Homo sapiens RAB11FIP5, Rab11 family-interacting protein 5 (entries 1 to 262 of 524)

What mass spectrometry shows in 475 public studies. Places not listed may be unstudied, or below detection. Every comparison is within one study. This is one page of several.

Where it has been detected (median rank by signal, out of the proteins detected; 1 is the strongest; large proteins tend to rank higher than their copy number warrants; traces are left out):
- spleen  no. 340 of 3200 (1 study)
- induced hepatocytes  no. 680 of 5900 (1 study)
- kidney tubulointerstitium  no. 810 of 6800 (1 study)
- renal proximal tubular epithelial cells  no. 910 of 7500 (1 study)
- renal proximal tubular epithelial cells (Homo sapiens with BK polyomavirus)  no. 920 of 7500 (1 study)
- HCA2 fibroblasts  no. 480 of 2000 (1 study)
- SaOS-2 cells  no. 910 of 7000 (1 study)
- urothelial cells (Homo sapiens with BK polyomavirus)  no. 990 of 7500 (1 study)
- bone marrow-derived mesenchymal stromal cells  no. 300 of 650 (1 study)
- urothelial cells  no. 1000 of 7500 (1 study)
- HFFF2 cells (Homo sapiens with Human betaherpesvirus 5)  no. 980 of 6800 (1 study)
- prefrontal cortex  no. 1100 of 8500 (1 study)
- valve interstitial cells  no. 1400 of 7600 (1 study)
- WI-38 cells  no. 810 of 2500 (1 study)
- osteoblasts  no. 1400 of 7100 (1 study)
- fibroblasts (Homo sapiens with Murine respirovirus)  no. 1400 of 7300 (1 study)
- HFFF2 cells  no. 1300 of 6700 (1 study)
- white matter  no. 1400 of 6900 (1 study)
- entorhinal cortex  no. 1200 of 4800 (1 study)
- fibroblasts (Homo sapiens with Human betaherpesvirus 5)  no. 1400 of 6900 (1 study)
- Tig120 fibroblasts  no. 1000 of 3500 (1 study)
- 1321N1 cells  no. 1800 of 11000 (1 study)
- dental pulp stem cells  no. 1200 of 4400 (1 study)
- perirhinal cortex  no. 1300 of 4900 (1 study)
- HFFF-TERT fibroblasts (Homo sapiens with Human betaherpesvirus 5)  no. 1500 of 7000 (2 studies, 1000 to 2000)
- cultured breast cell line  no. 1500 of 6900 (1 study)
- articular chondrocytes  no. 1600 of 7200 (1 study)
- PEO1 cells  no. 1500 of 6300 (1 study)
- CA1 region of hippocampus  no. 1400 of 5300 (1 study)
- kidney cortex  no. 1400 of 4600 (2 studies, 1200 to 1500)
- motor cortex  no. 1100 of 3000 (1 study)
- mesenchymal stem cells  no. 1600 of 6300 (3 studies)
- bronchial epithelial cells  no. 1500 of 5500 (1 study)
- hTERT RPE-1 cells  no. 1700 of 7100 (3 studies, 1200 to 2500)
- synovial fibroblasts  no. 1300 of 4100 (2 studies, 1200 to 1500)
- myoblasts  no. 1200 of 3400 (1 study)
- myoblasts (Homo sapiens with Zika virus)  no. 1200 of 3300 (1 study)
- HFFF-TERT fibroblasts (Homo sapiens with human cytomegalovirus)  no. 1600 of 5800 (1 study)
- HFFF-TERT fibroblasts  no. 1700 of 6900 (2 studies, 1500 to 2000)
- OV81.2 cells  no. 1800 of 7200 (1 study)
- HFFF-TERT fibroblasts (Homo sapiens with Vaccinia virus)  no. 1800 of 6900 (2 studies, 1500 to 2000)
- OV231 cells  no. 1800 of 7200 (1 study)
- N/TERT-1 keratinocytes  no. 1800 of 6900 (1 study)
- sensorimotor cortex  no. 1200 of 3200 (1 study)
- hepatic stellate cells  no. 1700 of 6400 (1 study)
- bronchial epithelial cells (Homo sapiens with Severe acute respiratory syndrome-related coronavirus)  no. 1600 of 5400 (1 study)
- mesangial cells  no. 1800 of 6800 (1 study)
- bronchial epithelial cells (Homo sapiens with Severe acute respiratory syndrome coronavirus 2)  no. 1600 of 5400 (1 study)
- middle temporal gyrus  no. 1300 of 3200 (1 study)
- LX-2 cells  no. 1900 of 7300 (2 studies, 1700 to 2200)
- cartilage chondrocytes  no. 1300 of 3100 (1 study)
- K029A cells  no. 1900 of 6600 (1 study)
- SNU-423 cells  no. 1900 of 6600 (1 study)
- SW1990 cells  no. 1900 of 7000 (1 study)
- kidney tubular epithelial cells  no. 2200 of 9200 (1 study)
- ARPE-19 cells  no. 2100 of 8300 (1 study)
- HCCLM3 cells  no. 1800 of 5800 (1 study)
- granulosa cells  no. 1500 of 4000 (2 studies, 1100 to 1900)
- skin fibroblasts  no. 1500 of 4100 (7 studies, 760 to 2300)
- QH cells  no. 1400 of 3500 (1 study)
- SK-OV-3 cells  no. 1500 of 3900 (3 studies, 1000 to 3400)
- hippocampus  no. 1600 of 4200 (3 studies, 1400 to 2000)
- meibomian gland carcinoma cells  no. 1500 of 3800 (1 study)
- dermal fibroblasts  no. 1800 of 5700 (9 studies, middle half 1600 to 2300)
- A-498 cells  no. 1800 of 5300 (2 studies, 1700 to 1900)
- kidney tubules  no. 1700 of 5000 (1 study)
- umbilical vein endothelial cells  no. 1900 of 5900 (3 studies, 1500 to 2300)
- SW1710 cells  no. 1300 of 2500 (1 study)
- giant cell tumor of bone cells  no. 2200 of 7000 (1 study)
- fibroblasts (Homo sapiens with human cytomegalovirus)  no. 2100 of 6600 (1 study)
- fibroblasts  no. 2200 of 7000 (4 studies, 1400 to 3600)
- cultured adipocytes  no. 2000 of 6000 (1 study)
- HFF-1 cells (Homo sapiens with Human betaherpesvirus 5)  no. 1900 of 5100 (1 study)
- astrocytes  no. 2000 of 5600 (1 study)
- head and neck squamous cell carcinoma tumor  no. 2500 of 9200 (1 study)
- cardiac fibroblasts  no. 1700 of 3900 (1 study)
- placenta barrier model  no. 2200 of 7000 (1 study)
- luminal progenitor cells  no. 2000 of 5800 (1 study)
- U-87 MG cells  no. 2400 of 7900 (2 studies, 2000 to 2800)
- osteosarcoma cells  no. 2300 of 7100 (1 study)
- SK-MEL-28 cells  no. 2800 of 11000 (1 study)
- liver sinusoidal endothelial cells  no. 2300 of 6800 (1 study)
- coronary artery smooth muscle cells  no. 1700 of 3600 (2 studies, 1600 to 1700)
- HFF-1 cells  no. 1900 of 4700 (4 studies, 1400 to 3400)
- dorsolateral prefrontal cortex  no. 1500 of 2800 (1 study)
- cerebral cortex  no. 2100 of 5500 (4 studies, 1400 to 3800)
- foreskin fibroblasts  no. 1900 of 4900 (2 studies, 1800 to 2100)
- pericytes  no. 2200 of 6500 (1 study)
- SU.86.86 cells  no. 2500 of 7900 (1 study)
- pericytes (Homo sapiens with Human immunodeficiency virus 1 with Severe acute respiratory syndrome coronavirus 2)  no. 2200 of 6500 (1 study)
- ACHN cells  no. 1600 of 3400 (1 study)
- bone marrow mesenchymal stem cells  no. 2100 of 5500 (2 studies, 1800 to 2300)
- HFE145 cells  no. 1400 of 2400 (1 study)
- NUGC-4 cells  no. 1300 of 2300 (1 study)
- organotypic epidermis  no. 2300 of 6700 (1 study)
- testis  no. 2100 of 5700 (1 study)
- RCC4 cells  no. 2300 of 6300 (1 study)
- pericytes (Homo sapiens with Severe acute respiratory syndrome coronavirus 2)  no. 2300 of 6500 (1 study)
- dermal lymphatic endothelial cells  no. 2000 of 4600 (1 study)
- infrarenal aorta  no. 1400 of 2300 (1 study)
- Purkinje cells  no. 1700 of 3400 (1 study)
- HMC3 cells  no. 2600 of 8100 (2 studies)
- MDA-MB-231 cells  no. 2100 of 4900 (26 studies, middle half 1500 to 2700)
- bone marrow mesenchymal stromal cells  no. 2100 of 4800 (2 studies, 1600 to 2500)
- 1BR3-hTERT cells  no. 2500 of 7400 (1 study)
- A549 cells (Homo sapiens with Influenza A virus)  no. 2700 of 8600 (3 studies, 1900 to 5200)
- KGN cells  no. 1900 of 4100 (3 studies, 500 to 2000)
- HFF-1 cells (Homo sapiens with Monkeypox virus)  no. 1600 of 3000 (1 study)
- placental villi  no. 1700 of 3200 (1 study)
- skin organoid epidermis  no. 2500 of 7100 (1 study)
- iPSC-derived endothelial cells  no. 2500 of 6700 (1 study)
- placental villi (Homo sapiens with Zika virus)  no. 1700 of 3200 (1 study)
- coronary artery endothelial cells  no. 2100 of 4700 (3 studies, 1700 to 2400)
- synovial membrane  no. 2500 of 7000 (1 study)
- substantia nigra  no. 2200 of 5000 (2 studies, 1600 to 2700)
- HT-1080 cells  no. 2800 of 8200 (3 studies, 2400 to 3300)
- kidney endothelial cells  no. 2800 of 8500 (1 study)
- RPE1 cells  no. 2100 of 4600 (3 studies, 1600 to 2800)
- HMEC-1 cells  no. 1800 of 3300 (1 study)
- lung endothelial cells  no. 2900 of 8500 (1 study)
- paraganglioma  no. 1800 of 3500 (1 study)
- endothelial colony forming cells  no. 2900 of 8300 (1 study)
- frontal cortex  no. 2000 of 4100 (3 studies, 1400 to 2100)
- astrocytes (Homo sapiens with Severe acute respiratory syndrome coronavirus 2)  no. 2400 of 5600 (1 study)
- temporal cortex  no. 2200 of 4800 (2 studies, 2000 to 2400)
- astrocytes (Homo sapiens with Human immunodeficiency virus 1 with Severe acute respiratory syndrome coronavirus 2)  no. 2400 of 5600 (1 study)
- BJ fibroblasts  no. 1600 of 2500 (1 study)
- hTERT-BJ-5ta fibroblasts  no. 1500 of 2300 (1 study)
- Hep3B2.1-7 cells  no. 2600 of 6600 (1 study)
- TIG-3 cells  no. 2600 of 6700 (1 study)
- LM3 cells  no. 2300 of 5300 (1 study)
- brain microvascular endothelial cells  no. 2300 of 4900 (5 studies, 2200 to 2400)
- skeletal muscle myotubes  no. 1900 of 3400 (2 studies, 1500 to 2300)
- kidney  no. 1900 of 3600 (6 studies, 1300 to 2800)
- NCH82 cells  no. 1700 of 2600 (1 study)
- HUVEC  no. 2700 of 6500 (5 studies, 1000 to 4000)
- cerebellum  no. 1900 of 3300 (3 studies, 1800 to 1900)
- AsPC-1 cells  no. 2400 of 5300 (2 studies, 1400 to 3400)
- skin  no. 2200 of 4500 (2 studies, 2100 to 2400)
- hippocampal graft (Homo sapiens with Mus musculus)  no. 2900 of 7600 (1 study)
- cardiac endothelial cells  no. 3000 of 8400 (1 study)
- aortic endothelial cells  no. 2600 of 6100 (2 studies, 1800 to 3400)
- iPSC-derived retinal pigment epithelium  no. 2900 of 7600 (1 study)
- proximal tubular epithelial cells  no. 2700 of 6400 (1 study)
- RPMI 8226 cells  no. 2400 of 4900 (1 study)
- MRC-5 cells  no. 2000 of 3500 (1 study)
- dermal microvascular endothelial cells  no. 2800 of 6700 (2 studies, 1900 to 3700)
- ERα-CALUX cells  no. 2400 of 4700 (1 study)
- BT-20 cells  no. 3100 of 8100 (1 study)
- skeletal muscle  no. 2400 of 5100 (1 study)
- liver endothelial cells  no. 3200 of 8400 (1 study)
- A549 cells (Homo sapiens with Human adenovirus C serotype 5)  no. 2600 of 5600 (1 study)
- cancer-associated fibroblasts  no. 2800 of 6700 (2 studies, 780 to 4900)
- SCC13 cells  no. 2300 of 4400 (1 study)
- ECRF24 cells  no. 2000 of 3300 (1 study)
- Hs 578T cells  no. 2600 of 5600 (2 studies, 2100 to 3200)
- metastatic pancreatic ductal adenocarcinoma tumor  no. 2900 of 7000 (1 study)
- hepatocyte-like cells  no. 2000 of 3300 (1 study)
- Huh7 cells (Homo sapiens with MERS coronavirus)  no. 2900 of 6900 (1 study)
- H4 cells  no. 2500 of 5100 (1 study)
- endothelial cells  no. 2300 of 4300 (1 study)
- olfactory neuroepithelial cells  no. 1900 of 2900 (1 study)
- KBM-7 cells  no. 3100 of 7500 (1 study)
- cancer cell lines  no. 3000 of 6900 (2 studies, 1600 to 4400)
- heart left ventricle  no. 3000 of 6800 (2 studies, 2400 to 3600)
- EA.hy926 cells  no. 3200 of 7900 (2 studies, 2900 to 3500)
- A431 cells  no. 3300 of 8000 (2 studies, 2900 to 3600)
- iPSC-derived astrocytes  no. 3000 of 6900 (2 studies, 2800 to 3300)
- HaCaT cells  no. 3400 of 8400 (3 studies, 3300 to 5400)
- myotubes  no. 2600 of 4800 (1 study)
- U2OS cells  no. 3100 of 7000 (10 studies, middle half 2700 to 3200)
- A549 cells  no. 3200 of 7200 (17 studies, middle half 2900 to 4200)
- lung tumor  no. 2900 of 5900 (2 studies, 2500 to 3200)
- internal thoracic artery endothelial cells  no. 2100 of 3000 (1 study)
- midbrain organoids  no. 3000 of 6300 (1 study)
- A549-ACE2 cells (Homo sapiens with Severe acute respiratory syndrome coronavirus 2)  no. 2900 of 6000 (2 studies, 2700 to 3100)
- brain endothelial cells  no. 3500 of 8500 (1 study)
- parietal cortex  no. 2300 of 3700 (1 study)
- KYSE-270 cells  no. 3500 of 8300 (1 study)
- blood outgrowth endothelial cells  no. 3500 of 8300 (1 study)
- pancreatic neuroendocrine neoplasm  no. 3200 of 7000 (1 study)
- T47D cells  no. 3200 of 6900 (1 study)
- bone marrow stromal stem cells  no. 2300 of 3700 (1 study)
- interventricular septum  no. 2800 of 5400 (1 study)
- SK-MEL-147 cells  no. 3400 of 8000 (1 study)
- THP-1 macrophages  no. 3100 of 6300 (2 studies, 2000 to 4100)
- RKO cells  no. 3200 of 7000 (5 studies, 2500 to 4000)
- CuFi-5 cells  no. 2400 of 3700 (1 study)
- hepatic progenitor cells  no. 2300 of 3400 (1 study)
- GAMG cells  no. 3200 of 7000 (2 studies, 2900 to 3600)
- HPNE cells  no. 2700 of 4900 (1 study)
- limbal epithelial stem cells  no. 2500 of 4100 (1 study)
- PC-3 cells  no. 3200 of 6600 (6 studies, 2100 to 4800)
- pancreas  no. 3100 of 6200 (1 study)
- MD55A3 cells  no. 3500 of 7700 (1 study)
- tumor  no. 3200 of 6200 (1 study)
- SKOV3-IP1 cells  no. 3200 of 6300 (1 study)
- right atrium  no. 2900 of 5200 (2 studies)
- diffuse intrinsic pontine glioma cells  no. 2500 of 3800 (1 study)
- occipital cortex  no. 2500 of 3800 (1 study)
- iPSC-derived astrocytes (Homo sapiens with JC polyomavirus)  no. 3500 of 7600 (1 study)
- A549-ACE2 cells  no. 3200 of 6000 (2 studies, 2900 to 3400)
- OVCAR-8 cells  no. 3200 of 6300 (2 studies, 2600 to 3900)
- OVCAR-3 cells  no. 3500 of 7300 (1 study)
- left atrium  no. 3000 of 5300 (1 study)
- AC16 cells (Homo sapiens with Severe acute respiratory syndrome coronavirus 2)  no. 2700 of 4400 (1 study)
- pancreatic tumor  no. 3700 of 8200 (2 studies, 2600 to 4900)
- OKF6/TERT1 cells  no. 2700 of 4100 (1 study)
- NCI-H2030 cells  no. 3300 of 6500 (2 studies, 2900 to 3800)
- OE33 cells  no. 2800 of 4600 (2 studies, 2600 to 3100)
- breast tumor  no. 3200 of 5800 (2 studies, 3000 to 3300)
- HaCaT cells (Homo sapiens with Human alphaherpesvirus 1)  no. 3200 of 5800 (1 study)
- DKFZ-BT40 cells  no. 3100 of 5600 (1 study)
- A549-ACE2 cells (Homo sapiens with Severe acute respiratory syndrome-related coronavirus)  no. 3200 of 5700 (1 study)
- SUM159PT cells  no. 3500 of 6800 (2 studies, 2500 to 4400)
- Merkel cell carcinoma xenograft tumor (Homo sapiens with Mus musculus)  no. 4300 of 11000 (1 study)
- NCI-H292 cells  no. 3200 of 6000 (1 study)
- Calu-3 cells  no. 3600 of 7400 (1 study)
- U251 cells  no. 3500 of 6600 (2 studies, 3300 to 3600)
- brain  no. 3000 of 5100 (3 studies, 2200 to 4000)
- A549 cells (Homo sapiens with Severe acute respiratory syndrome coronavirus 2)  no. 3300 of 6000 (2 studies, 3200 to 3500)
- AC16 cells  no. 3400 of 6500 (2 studies, 3000 to 3900)
- keratinocytes  no. 2600 of 3800 (2 studies, 2300 to 3000)
- Huh7 cells (Homo sapiens with SARS coronavirus)  no. 3500 of 6500 (1 study)
- glioblastoma cells  no. 3700 of 7200 (3 studies, 3600 to 3700)
- lung  no. 4100 of 8800 (3 studies, 3900 to 4400)
- choroid plexus organoids  no. 3500 of 6300 (1 study)
- NCI-H1975 cells  no. 3900 of 7900 (1 study)
- BLM cells  no. 3900 of 7700 (1 study)
- LS180 cells  no. 4600 of 11000 (1 study)
- LM2 cells  no. 3800 of 7400 (1 study)
- MCF10A cells  no. 3800 of 7300 (4 studies, 3200 to 5100)
- MFM223 and MDA-MB-231 cells  no. 3700 of 6900 (1 study)
- Huh7 cells (Homo sapiens with Severe acute respiratory syndrome coronavirus 2)  no. 3900 of 7600 (1 study)
- BT40 cells  no. 3000 of 4600 (1 study)
- MIA PaCa-2 cells  no. 3400 of 5600 (4 studies, 2600 to 4700)
- D283 Med cells  no. 4400 of 9600 (1 study)
- T24 cells  no. 3900 of 7700 (2 studies, 2600 to 5300)
- EGI-1 cells  no. 3400 of 5800 (1 study)
- THP-1 cells  no. 3800 of 7100 (1 study)
- thoracic aorta  no. 3800 of 6800 (1 study)
- NCI-H929 cells  no. 4200 of 8500 (1 study)
- cerebral organoids  no. 3800 of 6900 (2 studies, 3200 to 4400)
- Huh7 cells  no. 4000 of 7500 (8 studies, middle half 3500 to 4500)
- Caco-2 cells  no. 3700 of 6300 (2 studies, 3000 to 4400)
- cultured cancer cells  no. 4300 of 8300 (1 study)
- HEK293 cells  no. 4200 of 7800 (12 studies, middle half 3300 to 4800)
- N/TERT keratinocytes  no. 3200 of 4700 (1 study)
- U937 cells  no. 3600 of 5700 (4 studies, 2300 to 4000)
- cervical squamous cell carcinoma cells  no. 3800 of 6300 (1 study)
- PANC-1 cells  no. 4400 of 8200 (2 studies, 3600 to 5100)
- NCI-H1568 cells  no. 4100 of 7200 (1 study)
- THP-1 macrophages (Homo sapiens with Vaccinia virus)  no. 4100 of 7200 (1 study)
- gastric cancer cell lines  no. 4200 of 7500 (1 study)
- Caco-2 cells (Homo sapiens with Severe acute respiratory syndrome coronavirus 2)  no. 4200 of 7400 (1 study)
- 293T cells (Homo sapiens with Severe acute respiratory syndrome coronavirus 2)  no. 4300 of 7600 (1 study)
- LPS141 cells  no. 4000 of 6600 (1 study)
- iPSC-derived myoblasts  no. 3800 of 5700 (1 study)
- left ventricle  no. 3900 of 6200 (3 studies, 3000 to 4500)
- PSN1 cells  no. 4700 of 8900 (1 study)
- 22Rv1 cells  no. 4300 of 7300 (1 study)
- iPSC-derived cardiomyocytes  no. 4100 of 6500 (1 study)